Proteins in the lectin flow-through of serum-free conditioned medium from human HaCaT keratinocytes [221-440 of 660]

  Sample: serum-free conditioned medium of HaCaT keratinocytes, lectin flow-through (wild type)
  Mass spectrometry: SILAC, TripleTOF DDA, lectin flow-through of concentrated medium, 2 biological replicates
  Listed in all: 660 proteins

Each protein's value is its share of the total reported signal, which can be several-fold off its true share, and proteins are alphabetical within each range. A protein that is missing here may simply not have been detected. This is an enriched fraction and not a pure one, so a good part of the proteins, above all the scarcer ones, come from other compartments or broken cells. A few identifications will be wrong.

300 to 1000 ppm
gene	protein_name	annotated_in
ADH5	Alcohol dehydrogenase class-3	cytoplasm
AK2	Adenylate kinase 2, mitochondrial	mitochondrion
AKR1B1	Aldo-keto reductase family 1 member B1	cytoplasm
ALDH1A3	Retinaldehyde dehydrogenase 3	cytoplasm
ALDOC	Fructose-bisphosphate aldolase C	
ASS1	Argininosuccinate synthase	cytoplasm and cytosol
ATIC	Bifunctional purine biosynthesis protein ATIC	cytoplasm and cytosol
ATRN	Attractin	cell membrane and secreted
B2M	Beta-2-microglobulin	secreted and cell surface
CALB2	Calretinin	synapse and cell projection
CANT1	Soluble calcium-activated nucleotidase 1	endoplasmic reticulum and Golgi
CBX3	Chromobox protein homolog 3	nucleus
CDH2	Cadherin-2	cell membrane and sarcolemma
CKMT1A	Creatine kinase U-type, mitochondrial	mitochondrion
COL18A1	Collagen alpha-1(XVIII) chain	secreted and extracellular space
COL4A2	Collagen alpha-2(IV) chain	secreted and extracellular space
CSTA	Cystatin-A	cytoplasm
CTSL	Procathepsin L	lysosome and apical cell membrane
CTTN	Src substrate cortactin	cytoplasm and cytoskeleton
DCTPP1	dCTP pyrophosphatase 1	mitochondrion and nucleus
DSTN	Destrin	
EGFR	Epidermal growth factor receptor	cell membrane and endoplasmic reticulum
ERH	Enhancer of rudimentary homolog	nucleus
F11R	Junctional adhesion molecule A	cell junction and tight junction
FGFBP1	Fibroblast growth factor-binding protein 1	secreted and extracellular space
FKBP3	Peptidyl-prolyl cis-trans isomerase FKBP3	nucleus
FST	Follistatin	secreted and nucleus
GALNT2	Polypeptide N-acetylgalactosaminyltransferase 2	Golgi and secreted
GALNT5	Polypeptide N-acetylgalactosaminyltransferase 5	Golgi
GLOD4	Glyoxalase domain-containing protein 4	mitochondrion
GNPDA1/GNPDA2	Glucosamine-6-phosphate deaminase 1	cytoplasm
GOLM1	Golgi membrane protein 1	Golgi
GPC1	Glypican-1	cell membrane and endosome
GSS	Glutathione synthetase	
H2AC14/H2AC12/H2AJ/…	Histone H2A type 1-J	nucleus and chromosome
H2BC13/H2BC14/H2BC15/…	Histone H2B type 1-L	nucleus and chromosome
H4C1	Histone H4	nucleus and chromosome
HARS1	Histidine--tRNA ligase, cytoplasmic	cytoplasm
HLA-A	HLA class I histocompatibility antigen, A alpha chain	cell membrane and endoplasmic reticulum
HLA-C	HLA class I histocompatibility antigen, C alpha chain	cell membrane and endoplasmic reticulum
HMGA1	High mobility group protein HMG-I/HMG-Y	nucleus and chromosome
HNRNPD	Heterogeneous nuclear ribonucleoprotein D0	nucleus and cytoplasm
HNRNPK	Heterogeneous nuclear ribonucleoprotein K	cytoplasm and nucleus
HNRNPU	Heterogeneous nuclear ribonucleoprotein U	nucleus and chromosome
HSPB1	Heat shock protein beta-1	cytoplasm and nucleus
IL1RN	Interleukin-1 receptor antagonist protein	secreted and cytoplasm
JPT2	Jupiter microtubule associated homolog 2	cytoplasm and nucleus
KLK8	Kallikrein-8	secreted and cytoplasm
KRT2	Keratin, type II cytoskeletal 2 epidermal	cytoplasm
KRT5	Keratin, type II cytoskeletal 5	cytoplasm
KRT8	Keratin, type II cytoskeletal 8	cytoplasm and nucleus
LAMA5	Laminin subunit alpha-5	secreted and extracellular space
LAMB1	Laminin subunit beta-1	secreted and extracellular space
LAMP1	Lysosome-associated membrane glycoprotein 1	lysosome and endosome membrane
LASP1	LIM and SH3 domain protein 1	cytoplasm and cell cortex
LGALS1	Galectin-1	secreted and extracellular space
LMNB2	Lamin-B2	nucleus
LSR	Lipolysis-stimulated lipoprotein receptor	cell membrane and cell junction
LYPD3	Ly6/PLAUR domain-containing protein 3	cell membrane
MAT2A	S-adenosylmethionine synthase isoform type-2	
MMP14	Matrix metalloproteinase-14	cell membrane and melanosome
MYL6	Myosin light polypeptide 6	
NECTIN1	Nectin-1	cell membrane and cell junction
NSFL1C	NSFL1 cofactor p47	nucleus and Golgi
P4HB	Protein disulfide-isomerase	endoplasmic reticulum and melanosome
PCNA	Proliferating cell nuclear antigen	nucleus
PGLS	6-phosphogluconolactonase	cytoplasm
PLEC	Plectin	cytoplasm and cytoskeleton
PPA1	Inorganic pyrophosphatase	cytoplasm
PRDX2	Peroxiredoxin-2	cytoplasm
PSMA2	Proteasome subunit alpha type-2	cytoplasm and nucleus
PSMA3	Proteasome subunit alpha type-3	cytoplasm and nucleus
PSMA4	Proteasome subunit alpha type-4	cytoplasm and nucleus
PSMA5	Proteasome subunit alpha type-5	cytoplasm and nucleus
PTBP1	Polypyrimidine tract-binding protein 1	nucleus
RAN	GTP-binding nuclear protein Ran	nucleus and cytoplasm
RANBP1	Ran-specific GTPase-activating protein	
RCN1	Reticulocalbin-1	endoplasmic reticulum
RDX	Radixin	cell membrane and cytoplasm
RNASET2	Ribonuclease T2	secreted and lysosome
RPLP2	Large ribosomal subunit protein P2	
RPS12	Small ribosomal subunit protein eS12	cytoplasm and nucleus
RPSA	Small ribosomal subunit protein uS2	cell membrane and cytoplasm
SDC1	Syndecan-1	membrane and secreted
SDC4	Syndecan-4	membrane and secreted
SDF4	45 kDa calcium-binding protein	Golgi and cytoplasm
SEMA3A	Semaphorin-3A	secreted
SERPINB1	Leukocyte elastase inhibitor	secreted and cytoplasm
SLC3A2	Amino acid transporter heavy chain SLC3A2	apical cell membrane and cell membrane
SLPI	Antileukoproteinase	secreted
SPON2	Spondin-2	secreted and extracellular space
SPTAN1	Spectrin alpha chain, non-erythrocytic 1	cytoplasm and cytoskeleton
SULF2	Extracellular sulfatase Sulf-2	endoplasmic reticulum and Golgi
SUMO1	Small ubiquitin-related modifier 1	nucleus and cytoplasm
SYNCRIP	Heterogeneous nuclear ribonucleoprotein Q	cytoplasm and microsome
TIMP2	Metalloproteinase inhibitor 2	secreted
TTN	Titin	cytoplasm and nucleus
TUBA1B/TUBA1C/TUBA1A/…	Tubulin alpha-1B chain	cytoplasm and cytoskeleton
TXNRD1	Thioredoxin reductase 1, cytoplasmic	cytoplasm and nucleus
UBE2I	SUMO-conjugating enzyme UBC9	nucleus and cytoplasm
UBE2L3	Ubiquitin-conjugating enzyme E2 L3	nucleus and cytoplasm
ULBP2/RAET1L/RAET1G	UL16-binding protein 2	cell membrane and endoplasmic reticulum
VCL	Vinculin	cell membrane and cell junction
YWHAH	14-3-3 protein eta	

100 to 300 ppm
gene	name	annotated_in
ABRACL	Costars family protein ABRACL	
ADIRF	Adipogenesis regulatory factor	nucleus
ADK	Adenosine kinase	nucleus and cytoplasm
ADNP2	Activity-dependent neuroprotector homeobox protein 2	nucleus
AK1	Adenylate kinase isoenzyme 1	cytoplasm
AKR1C2/AKR1C1/AKR1C3	Aldo-keto reductase family 1 member C2	cytoplasm and cytosol
ALYREF	THO complex subunit 4	nucleus and cytoplasm
ARHGDIB	Rho GDP-dissociation inhibitor 2	cytoplasm and cytosol
ATP6AP1	V-type proton ATPase subunit S1	endoplasmic reticulum and cytoplasmic vesicle
CAP1	Adenylyl cyclase-associated protein 1	cell membrane
CCDC80	Coiled-coil domain-containing protein 80	secreted and extracellular space
CD9	CD9 antigen	cell membrane and membrane
CDV3	Protein CDV3 homolog	cytoplasm
CELSR2	Cadherin EGF LAG seven-pass G-type receptor 2	cell membrane
CMPK1	UMP-CMP kinase	nucleus and cytoplasm
CNGA2	Cyclic nucleotide-gated channel alpha-2	cell projection and cilium membrane
COL17A1	Collagen alpha-1(XVII) chain	cell junction and hemidesmosome
CRKL	Crk-like protein	
CRYZ	Quinone oxidoreductase	cytoplasm
CSRP1	Cysteine and glycine-rich protein 1	nucleus
DDAH1	N(G),N(G)-dimethylarginine dimethylaminohydrolase 1	
DKK1/DKK2	Dickkopf-related protein 1	secreted
DLD	Dihydrolipoyl dehydrogenase, mitochondrial	mitochondrion and nucleus
ECI1	Enoyl-CoA delta isomerase 1, mitochondrial	mitochondrion
EDF1	Endothelial differentiation-related factor 1	cytoplasm and nucleus
EEF1G	Elongation factor 1-gamma	
EFNA1	Ephrin-A1	cell membrane and secreted
EFNB1	Ephrin-B1	cell membrane and membrane raft
EIF4B	Eukaryotic translation initiation factor 4B	
EIF4H	Eukaryotic translation initiation factor 4H	cytoplasm and perinuclear region
EWSR1	RNA-binding protein EWS	nucleus and cytoplasm
FAH	Fumarylacetoacetase	
FAM3C	Protein FAM3C	secreted and cytoplasmic vesicle
FASN	Fatty acid synthase	cytoplasm and melanosome
FKBP4	Peptidyl-prolyl cis-trans isomerase FKBP4	cytoplasm and cytosol
FSTL1	Follistatin-related protein 1	secreted
FUBP1	Far upstream element-binding protein 1	nucleus
FUS/TAF15	RNA-binding protein FUS	nucleus
G6PD	Glucose-6-phosphate 1-dehydrogenase	cytoplasm and cytosol
GARS1	Glycine--tRNA ligase	cytoplasm and cell projection
GLUD1/GLUD2	Glutamate dehydrogenase 1, mitochondrial	mitochondrion and endoplasmic reticulum
GNS	N-acetylglucosamine-6-sulfatase	lysosome
GPNMB	Transmembrane glycoprotein NMB	cell membrane and melanosome membrane
GPRC5A	Retinoic acid-induced protein 3	cell membrane and cytoplasmic vesicle membrane
GSR	Glutathione reductase, mitochondrial	mitochondrion and cytoplasm
HNRNPA3	Heterogeneous nuclear ribonucleoprotein A3	nucleus
HPRT1	Hypoxanthine-guanine phosphoribosyltransferase	cytoplasm
HSP90AB1	Heat shock protein HSP 90-beta	cytoplasm and melanosome
IFT25	Intraflagellar transport protein 25 homolog	cell projection and cilium
ITGBL1	Integrin beta-like protein 1	secreted
KLK6	Kallikrein-6	secreted and nucleus
KRT16	Keratin, type I cytoskeletal 16	
KRT18	Keratin, type I cytoskeletal 18	nucleus and cytoplasm
KRT19	Keratin, type I cytoskeletal 19	
KRT6A/KRT6C	Keratin, type II cytoskeletal 6A	
LAD1	Ladinin-1	secreted and extracellular space
LDLR	Low-density lipoprotein receptor	cell membrane and membrane
LGALS7	Galectin-7	cytoplasm and nucleus
LIMA1	LIM domain and actin-binding protein 1	cytoplasm and cell junction
LIPA	Lysosomal acid lipase/cholesteryl ester hydrolase	lysosome
LRRFIP1	Leucine-rich repeat flightless-interacting protein 1	nucleus and cytoplasm
MAP4	Microtubule-associated protein 4	cytoplasm and cytoskeleton
MATN2	Matrilin-2	secreted
MCM3	DNA replication licensing factor MCM3	nucleus and chromosome
MDK	Midkine	secreted
ME1	NADP-dependent malic enzyme	cytoplasm
MYL12A/MYL12B/MYL9	Myosin regulatory light chain 12A	
NASP	Nuclear autoantigenic sperm protein	cytoplasm and nucleus
NCL	Nucleolin	nucleus and nucleolus
NDUFAB1	Acyl carrier protein, mitochondrial	mitochondrion
OTUB1	Ubiquitin thioesterase OTUB1	cytoplasm
PAFAH1B1	Platelet-activating factor acetylhydrolase IB subunit beta	cytoplasm and cytoskeleton
PCBD1	Pterin-4-alpha-carbinolamine dehydratase	cytoplasm and nucleus
PCDH1	Protocadherin-1	cell junction and cell membrane
PDAP1	28 kDa heat- and acid-stable phosphoprotein	
PDXK	Pyridoxal kinase	cytoplasm and cytosol
PEA15	Astrocytic phosphoprotein PEA-15	cytoplasm
PHPT1	14 kDa phosphohistidine phosphatase	cytoplasm
PPIF	Peptidyl-prolyl cis-trans isomerase F, mitochondrial	mitochondrion
PPL	Periplakin	cell junction and desmosome
PRDX3	Thioredoxin-dependent peroxide reductase, mitochondrial	mitochondrion and cytoplasm
PROCR	Endothelial protein C receptor	membrane
PRSS22	Brain-specific serine protease 4	secreted
PSMB2	Proteasome subunit beta type-2	cytoplasm and nucleus
PSMB3	Proteasome subunit beta type-3	cytoplasm and nucleus
PSMB4	Proteasome subunit beta type-4	cytoplasm and nucleus
PSMB5	Proteasome subunit beta type-5	cytoplasm and nucleus
PSMB6	Proteasome subunit beta type-6	cytoplasm and nucleus
PSME1	Proteasome activator complex subunit 1	
PTK7	Inactive tyrosine-protein kinase 7	membrane and cell junction
PTPRK	Receptor-type tyrosine-protein phosphatase kappa	cell junction and adherens junction
PYCARD	Apoptosis-associated speck-like protein containing a CARD	cytoplasm and inflammasome
RBBP4	Histone-binding protein RBBP4	nucleus and chromosome
RPS21	Small ribosomal subunit protein eS21	cytoplasm and cytosol
S100A13	Protein S100-A13	cytoplasm and secreted
S100A14	Protein S100-A14	cytoplasm
S100A16	Protein S100-A16	nucleus and nucleolus
SAFB	Scaffold attachment factor B1	nucleus
SDCBP	Syntenin-1	cell junction and focal adhesion
SECTM1	Secreted and transmembrane protein 1	cell membrane and secreted
SEMA7A	Semaphorin-7A	cell membrane
SFPQ	Splicing factor, proline- and glutamine-rich	nucleus and cytoplasm
SH3BGRL	Adapter SH3BGRL	cytoplasm and cytosol
SOD2	Superoxide dismutase [Mn], mitochondrial	mitochondrion
SORD	Sorbitol dehydrogenase	mitochondrion and cell projection
TACSTD2	Tumor-associated calcium signal transducer 2	membrane
THOP1	Thimet oligopeptidase	cytoplasm
TNFRSF12A	Tumor necrosis factor receptor superfamily member 12A	membrane
TPD52	Tumor protein D52	
TRIM29	Tripartite motif-containing protein 29	cytoplasm and lysosome
TTC29	Tetratricopeptide repeat protein 29	cytoplasm and cytoskeleton
UCHL3	Ubiquitin carboxyl-terminal hydrolase isozyme L3	cytoplasm
UFM1	Ubiquitin-fold modifier 1	nucleus and cytoplasm
VPS26A	Vacuolar protein sorting-associated protein 26A	cytoplasm and endosome membrane
WARS1	Tryptophan--tRNA ligase, cytoplasmic	cytoplasm
YBX1/YBX2/YBX3	Y-box-binding protein 1	cytoplasm and nucleus